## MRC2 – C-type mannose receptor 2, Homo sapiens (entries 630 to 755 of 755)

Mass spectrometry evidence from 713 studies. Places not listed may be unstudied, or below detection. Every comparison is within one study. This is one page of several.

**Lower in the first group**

- long-term estrogen-deprived (LTED) vs parental, both serum-starved and unstimulated, in human MCF7 breast cancer cells: quantified only in parental 0 min (n=3)
- tamoxifen-resistant (TAMR) cells with 4-hydroxytamoxifen vs parental cells in normal medium, in human MCF7 breast cancer cells: quantified only in parental (n=3)
- long-term estrogen deprivation vs parental regular medium, in human MCF7 breast cancer cells: 3.5× (n=3)
- PMA (96 h) vs untreated, in human MO3.13 oligodendroglial cell line: 2.3× (n=3)
- 100 nM crenolanib vs DMSO control, in human MOLM-14 acute myeloid leukemia cells: 1.4× (n=3)
- day 10 vs day 1 of differentiation, without IGF1, in primary human myotubes differentiated in culture from skeletal muscle myoblasts in serum-free medium: 2.9× (n=4)
- day 10 vs day 1 of differentiation, with IGF1, in primary human myotubes differentiated in culture from skeletal muscle myoblasts in serum-free medium: 3.6× (n=4)
- day 59 duct-like organoids vs day 13 pancreatic progenitors, in pancreatic cells differentiated in vitro from human embryonic stem cell line HUES8: 3.8× (n=3)
- crenolanib vs PDGFB, in conditioned medium of human pancreatic stellate cells: 1.7× (n=3)
- compound T (48 h) vs DMSO, in human PC3 cells: 2.3× (n=3)
- JNJ-64619178 plus indisulam (96 h) vs DMSO, in human PSN1 pancreatic cancer cells: 2× (n=8)
- STAU1 knockdown vs control, in human RD embryonal rhabdomyosarcoma cells: 1.5× (n=3)
- day 18 vs day 0 of neuronal induction, 3D culture, in human ReNcell neural stem cells differentiated into neurons: 1.3× (n=2)
- 12 h after enzymatic dissociation vs undissociated monolayer, in human induced pluripotent stem cell-derived retinal pigment epithelium monolayers: 1.5× (n=3)
- 48 h after enzymatic dissociation vs undissociated monolayer, in human induced pluripotent stem cell-derived retinal pigment epithelium monolayers: 1.5× (n=3)
- rosiglitazone vs DMSO (4 days), in in vitro differentiated human SGBS adipocytes: 1.7× (n=4)
- 10 µM TBBPS vs DMSO (4 days), in in vitro differentiated human SGBS adipocytes: 2.2× (n=4)
- 10 µM TCBPS vs DMSO (4 days), in in vitro differentiated human SGBS adipocytes: 1.8× (n=4)
- rosiglitazone vs DMSO (8 days), in in vitro differentiated human SGBS adipocytes: 3.4× (n=3); this study has 3 more such comparisons
- differentiated vs undifferentiated, wild type, in human SH-SY5Y neuroblastoma cells: 2.5× (n=3)
- 3% FBS vs 10% FBS, both with retinoic acid for 6 days, in human SH-SY5Y neuroblastoma cells: 1.7× (n=3)
- 2 days after wounding vs 1 day after wounding, in full-thickness skin biopsies from leg wounds of healthy older adults: 1.3× (n=14)
- 7 days after wounding vs 1 day after wounding, in full-thickness skin biopsies from leg wounds of healthy older adults: 1.5× (n=14)
- leiomyosarcoma vs undifferentiated pleomorphic sarcoma, in formalin-fixed paraffin-embedded soft tissue sarcoma tumours from patients: 2× (n=10)
- periprosthetic joint infection vs non-infectious arthroplasty failure, in sonicate fluid from arthroplasty components removed at revision surgery from people: 1.9× (n=24)
- MZ1-resistant vs parental, in human SUM159 breast cancer cells: 1.9× (n=4)
- PMA (24 h) vs untreated, in CAPN2 knockout cells, in human CAPN2-knockout THP-1 cells: 2.8× (n=4)
- MVA infection (12 h) vs mock-infected (12 h), in PMA-differentiated human THP-1 macrophages: 2.7× (n=2)
- MVA infection with cytosine arabinoside (12 h) vs mock-infected (12 h), in PMA-differentiated human THP-1 macrophages: 2.8× (n=2)
- LPS + IFNγ (48 h) vs PBS control, in PMA-differentiated human THP-1 macrophages: 10× (n=4)
- PMA-differentiated M0 macrophages vs undifferentiated THP-1 monocytes, in PMA-differentiated human THP-1 macrophages vs human THP-1 cells: 2.2× (n=3)
- prostratin vs untreated, in human U1 promonocytic cells latently infected with HIV-1: 1.5× (n=3)
- DON vs untreated, in human U1 promonocytic cells latently infected with HIV-1: 1.5× (n=3)
- DON plus prostratin vs untreated, in human U1 promonocytic cells latently infected with HIV-1: 2.1× (n=3)
- temozolomide for 21 days vs untreated, in human U251 glioblastoma cells under continuous temozolomide treatment: 1.6× (n=5)
- CPSF6 knockdown vs non-silencing control, both at 37 °C, in human U-2 OS osteosarcoma cells: 1.6× (n=4)
- 32 °C vs 37 °C in non-silencing control cells, in human U-2 OS osteosarcoma cells: 1.9× (n=4)
- 32 °C vs 37 °C in CPSF6 knockdown cells, in human U-2 OS osteosarcoma cells: 1.6× (n=4)
- olaparib vs DMSO, both ARH3 knockout with 90 min H2O2, in chromatin fraction of human U2OS ARH3 knockout cells: 2.8× (n=4)
- H2O2 (60 min) vs untreated, in chromatin fraction of human U2OS cells: 1.7× (n=4)
- TNF plus Smac mimetic plus IDN-6556 (3 h) vs untreated, in human U937 cells: 3.8× (n=4)
- IDN-6556 added to TNF plus Smac mimetic (7 h), in culture supernatant of human U937 cells: 7.3× (n=4)
- prostratin vs untreated, in human U937 promonocytic cells: 1.6× (n=3)
- DON plus prostratin vs untreated, in human U937 promonocytic cells: 1.8× (n=3)
- 1 mM glyoxal (48 h) vs untreated, in primary human umbilical vein endothelial cells (HUVEC) cultured in vitro: 2× (n=4)
- TBXT-inhibiting DARPin D4 vs control DARPin E3_5, both with non-targeting sgRNA, in human UM-Chor1 chordoma cells expressing Cas9: 2.8× (n=3)
- TBXT-inhibiting DARPin D4 vs control DARPin E3_5, both with IGFBP3 knockout, in human UM-Chor1 chordoma cells expressing Cas9: 2.6× (n=3)
- CKD stage 3 vs healthy controls, in urine of adult people: 3.2× (n=6)
- CKD stage 5 vs healthy controls, in urine of adult people: 2.7× (n=6)

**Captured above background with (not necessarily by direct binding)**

- HA-calnexin pull-down vs HA tag alone, mock-infected, in anti-HA pull-downs from human A549 cells constitutively expressing HA-tagged proteins: quantified only in CNX mock (n=4)
- CD9-TurboID vs cytosolic TurboID, 30 min biotin, in streptavidin pull-downs of biotinylated proteins from CD9-knockout human A549 lung epithelial cells: quantified only in CD9 uninfected 30 min (n=3)
- CD9-TurboID vs cytosolic TurboID, 60 min biotin, in streptavidin pull-downs of biotinylated proteins from CD9-knockout human A549 lung epithelial cells: quantified only in CD9 uninfected 60 min (n=3)
- CD9-TurboID vs cytosolic TurboID, 240 min biotin, in streptavidin pull-downs of biotinylated proteins from CD9-knockout human A549 lung epithelial cells: quantified only in CD9 uninfected 240 min (n=3)
- biotin-labelled surface pull-down vs no-biotin control, in surface-biotinylated proteins from immortalized human astrocyte cell line: quantified only in Astro biotin (n=3)
- anti-PD-L1 proximity biotinylation pull-down vs IgG1 isotype control, in streptavidin pull-downs of surface proximity-biotinylated proteins from human BLM melanoma cells: 3.4× (n=3)
- x-alk-TA probe with UV vs without UV, in neutravidin pull-downs of clicked probe-labeled proteins from human epithelial cancer cells: quantified only in x-alk-TA UV (n=4)
- V5-MOSPD2 pull-down vs untagged control pull-down, in anti-V5 nanobody pull-downs from Toxoplasma gondii ME49-infected human foreskin fibroblasts: quantified only in V5-MOSPD2 bait (n=2)
- biotinylated glycoproteins vs non-biotinylated background, TECPR2 mutant cells, in culture medium of human 293T cells: 6.9× (n=4)
- biotinylated glycoproteins vs non-biotinylated background, TECPR2 mutant cells, in cell surface of human 293T cells: 1400× (n=4)
- TYK2-TurboID vs TurboID-GFP-NES, both with IFN-α2 for 20 min, in streptavidin pull-downs of biotinylated proteins from human MRC-5/hTERT lung fibroblasts expressing TurboID fusions: quantified only in TYK2 20 min (n=3)
- biotin-labelled surface pull-down vs no-biotin control, in surface-biotinylated proteins from human NCH82 glioblastoma cells: quantified only in NCH82 biotin (n=3)
- Ac4GalNAz-labelled pull-down vs vehicle (DMSO) pull-down, in streptavidin pull-downs of newly synthesized extracellular matrix proteins from human NCI-H358 lung carcinoma cells grown in decellularized rat lung scaffolds: quantified only in scaffold Ac4GalNAz (n=3)
- endocytosed biotinylated capture vs control capture, hypoxia, in streptavidin pull-downs from patient-derived glioblastoma culture U3047MG: 19× (n=3)
- surface-biotinylated capture vs control capture, hypoxia, in streptavidin pull-downs from patient-derived glioblastoma culture U3017MG: 12× (n=3)
- endocytosed biotinylated capture vs control capture, hypoxia, in streptavidin pull-downs from patient-derived glioblastoma culture U3017MG: 49× (n=3)
- probe 2 vs Navtemadlin alone without probe, in streptavidin-enriched proteins from human SJSA-1 cells photo-crosslinked with clickable probes: quantified only in Probe 2 (n=4)
- biotin-labelled surface pull-down vs no-biotin control, in surface-biotinylated proteins from human U-87 MG glioblastoma cells: quantified only in U87 biotin (n=3)
- surface-biotinylated capture vs control capture, normoxia, in streptavidin pull-downs from human U87MG glioma cells: quantified only in Surface normoxia (n=3)
- endocytosed biotinylated capture vs control capture, normoxia, in streptavidin pull-downs from human U87MG glioma cells: quantified only in Endocytosed normoxia (n=3)

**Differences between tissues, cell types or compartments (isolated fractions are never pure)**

- embryonal carcinoma cells vs foreskin fibroblasts, in Homo sapiens: quantified only in Fibroblasts (n=3)
- late vs early endosomes, infected without amphotericin B, in Homo sapiens A549 cells: 2× lower (n=3)
- primary adipocytes vs stromal vascular fraction, in Homo sapiens: 4.9× lower (n=7)
- anion exchange late peak vs protein extract, in guanidine-HCl extracts of thoracic aortic aneurysm tissue from patients: 2.9× higher (n=4)
- CAF secretome vs colorectal cancer cell secretome, in Homo sapiens culture medium: 1.9× higher (n=9)
- cancer-associated fibroblasts vs cancer cell lines, in Homo sapiens: 17× higher (n=3)
- P1 subpopulation vs unfractionated bulk sEVs, in Homo sapiens cardiac progenitor cells extracellular vesicles: 15× lower (n=4)
- P3 vs P2 subpopulation, in small extracellular vesicles from human cardiac progenitor cell cultures, SEC-separated: 74× higher (n=4)
- isolated cerebral vessels vs bulk cortical tissue, in cortical brain tissue of healthy adult humans: 9.8× higher (n=4)
- cultured fibroblasts vs cultured keratinocytes, in Homo sapiens: 6.4× higher (n=5)
- embryonic stem cells vs foreskin fibroblasts, in Homo sapiens: quantified only in Fibroblasts (n=3)
- fibroblasts vs embryonic stem cells, in Homo sapiens: 8.5× higher (n=3)
- fibroblastic focus vs adjacent alveoli, in Homo sapiens: 2.3× higher (n=6)
- fibroblastic foci vs IPF alveoli, in laser-capture microdissected formalin-fixed lung tissue from humans: 3.3× higher (n=12)
- fibroblasts vs iPSCs, in Homo sapiens: 9.6× higher (n=3)
- foreskin fibroblasts vs H9 embryonic stem cells, in Homo sapiens: 3.5× higher (n=3)
- foreskin fibroblasts vs HS980 embryonic stem cells, in Homo sapiens: 4.8× higher (n=3)
- nuclear vs cytoplasmic fraction, mock-infected, in Homo sapiens foreskin fibroblasts: 2.9× lower (n=3)
- hepatic stellate cells vs hepatocytes, in Homo sapiens: quantified only in Stellate cells (n=3)
- HT-29 cells vs iPSCs, in Homo sapiens: 9.8× lower (n=3)
- HUVECs vs iPSCs, in Homo sapiens: 2.6× higher (n=3)
- extracellular vesicle fraction vs soluble factor fraction, in serum-free conditioned medium of human MRC5 lung fibroblasts: 4× lower (n=5)
- stroma vs tumor epithelium, in Homo sapiens: 6.4× higher (n=15)
- RKO cells vs iPSCs, in Homo sapiens: 7× lower (n=3)
- RS4;11 B-ALL cells vs EBV B lymphoblastoid cells, in Homo sapiens cell surface: 8.9× higher (n=3)
- skull vs pelvis, in Homo sapiens: 2.3× higher (n=15)
- skull vs vertebra, in Homo sapiens: 2.6× higher (n=15)
- whole adipose tissue vs stromal vascular fraction, in Homo sapiens: 1.7× lower (n=7)

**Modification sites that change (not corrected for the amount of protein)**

- S1453 phosphorylation (Q9UBG0): monkeypox virus infection (12 h) vs mock, in human foreskin fibroblast HFF-1 cells: 5.3× higher (n=5)
- S1453 phosphorylation (Q9UBG0): monkeypox virus infection (24 h) vs mock, in human foreskin fibroblast HFF-1 cells: 3.4× higher (n=5)
- S1453 phosphorylation (Q9UBG0): vvDD-IL2 vaccinia virus infection vs mock, in human PANC-1 pancreatic carcinoma cells: 1.3× lower (n=4)
- S1455 phosphorylation (Q9UBG0): DYRK1B-SFB overexpression (doxycycline, 36 h) vs DYRK1B control line, in human RPE1 epithelial cells: 1.4× higher (n=2)
- S1456 phosphorylation (Q9UBG0): CT45 siRNA vs control siRNA, untreated, in human 59M ovarian cancer cells: 2× higher (n=4)
- S1456 phosphorylation (Q9UBG0): monkeypox virus infection (24 h) vs mock, in human foreskin fibroblast HFF-1 cells: 2× higher (n=5)
- S1456 phosphorylation (Q9UBG0): vvDD-IL2 vaccinia virus infection vs mock, in human PANC-1 pancreatic carcinoma cells: 1.8× lower (n=4)
- S1456 phosphorylation (Q9UBG0): USP7 inhibitor (2 h) vs untreated, in human retinal pigment epithelial cells: 1.5× higher (n=3)
- S1456 phosphorylation (Q9UBG0): okadaic acid vs untreated, in human retinal pigment epithelial cells: 1.6× lower (n=3)
- S1457 phosphorylation (Q9UBG0): vvDD-IL2 vaccinia virus infection vs mock, in human PANC-1 pancreatic carcinoma cells: 2× higher (n=4)
- S1457 phosphorylation (Q9UBG0): USP7 inhibitor (2 h) vs untreated, in human retinal pigment epithelial cells: 3.2× higher (n=3)
- S1457 phosphorylation (Q9UBG0): USP7 inhibitor (4 h) vs untreated, in human retinal pigment epithelial cells: 2.5× higher (n=2)
- S1457 phosphorylation (Q9UBG0): okadaic acid vs untreated, in human retinal pigment epithelial cells: 3.7× higher (n=3)
- S1457 phosphorylation (Q9UBG0): DYRK1A(WT)-SFB overexpression vs parental, in human RPE-1 retinal pigment epithelial cells: 4.6× higher (n=4)
- S1457 phosphorylation (Q9UBG0): kinase-dead DYRK1A(K188R)-SFB vs wild-type DYRK1A-SFB overexpression, in human RPE-1 retinal pigment epithelial cells: 3.7× lower (n=4)
- S1457 phosphorylation (Q9UBG0): soluble Siglec-9 glycopolypeptide vs vehicle, both with LPS for 5 min, in CMAS knockout THP-1 macrophages stimulated with LPS: 1.7× higher (n=3)
- S1457 phosphorylation (Q9UBG0): lipid-tethered Siglec-9 glycopolypeptide vs vehicle, both with LPS for 5 min, in CMAS knockout THP-1 macrophages stimulated with LPS: 4× higher (n=3)
- S1457 phosphorylation (Q9UBG0): SP600125 (10 µM, 48 h) vs DMSO, in human U2OS cells: 1.6× higher (n=3)
- S1457 phosphorylation (Q9UBG0): TNF (15 min) vs untreated, in human U937 cells (control clones): 3.1× higher (n=7)
- S1458 phosphorylation (Q9UBG0): monkeypox virus infection (24 h) vs mock, in human foreskin fibroblast HFF-1 cells: 2.5× higher (n=5)
- S1458 phosphorylation (Q9UBG0): USP7 inhibitor (4 h) vs untreated, in human retinal pigment epithelial cells: 1.4× higher (n=2)
- S1458 phosphorylation (Q9UBG0): DYRK1B-SFB overexpression (doxycycline, 36 h) vs DYRK1B control line, in human RPE1 epithelial cells: 2.3× higher (n=2)
- S1458 phosphorylation (Q9UBG0): DYRK1A(WT)-SFB overexpression vs parental, in human RPE-1 retinal pigment epithelial cells: 4.8× higher (n=4)
- S1458 phosphorylation (Q9UBG0): kinase-dead DYRK1A(K188R)-SFB vs wild-type DYRK1A-SFB overexpression, in human RPE-1 retinal pigment epithelial cells: 5.2× lower (n=4)
- S1458 phosphorylation (Q9UBG0): 4 days vs 0 min of differentiation, in human pluripotent stem cells differentiating into cerebral organoids: 2.9× higher (n=4)
- S1458 phosphorylation (Q9UBG0): 8 days vs 0 min of differentiation, in human pluripotent stem cells differentiating into cerebral organoids: 3.9× higher (n=4)
- S1470 phosphorylation (Q9UBG0): monkeypox virus infection (24 h) vs mock, in human foreskin fibroblast HFF-1 cells: quantified only in MPXV 24 h (n=5)
- S1470 phosphorylation (Q9UBG0): DYRK1A(WT)-SFB overexpression vs parental, in human RPE-1 retinal pigment epithelial cells: 1.8× higher (n=4)
- T1460 phosphorylation (Q9UBG0): DYRK1B-SFB overexpression (doxycycline, 36 h) vs DYRK1B control line, in human RPE1 epithelial cells: 1.7× higher (n=2)